**ZNF251 (Zinc finger protein 251) in Homo sapiens [Q9BRH9]**

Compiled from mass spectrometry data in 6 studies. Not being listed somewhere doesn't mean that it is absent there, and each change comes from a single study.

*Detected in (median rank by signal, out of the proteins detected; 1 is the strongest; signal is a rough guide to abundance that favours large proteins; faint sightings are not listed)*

HEK293 cells [rank 5400 of 8700 (1 study)]

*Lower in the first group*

14 days on 3D PDMS scaffolds vs day 0 [CD34-positive hematopoietic stem cells from mobilized peripheral blood of healthy donors, expanded in vitro]: 1.7× (n=4)
JNJ-64619178 plus indisulam (96 h) vs DMSO [human PSN1 pancreatic cancer cells]: 1.8× (n=8)

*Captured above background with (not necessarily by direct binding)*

EdU-biotin nascent DNA pull-down vs no biotin-azide control [nascent DNA iPOND pull-downs from human HCT116 cells]: quantified only in untreated (n=3)
TurboID-TRIM52 pull-down vs TurboID-EGFP pull-down, both with epoxomicin [streptavidin pull-downs of biotinylated proteins from human RKO cells expressing TurboID-TRIM52 vs streptavidin pull-downs of biotinylated proteins from human RKO cells expressing TurboID-EGFP]: quantified only in TRIM52 epoxomicin (n=3)

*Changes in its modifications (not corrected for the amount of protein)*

T582 phosphorylation (Q9BRH9): 10% serum (10 min) vs untreated [human HaCaT cells]: 37× higher (n=4)
T582 phosphorylation (Q9BRH9): 10% serum (10 min) vs untreated [human ML-1 cells]: 430× higher (n=4)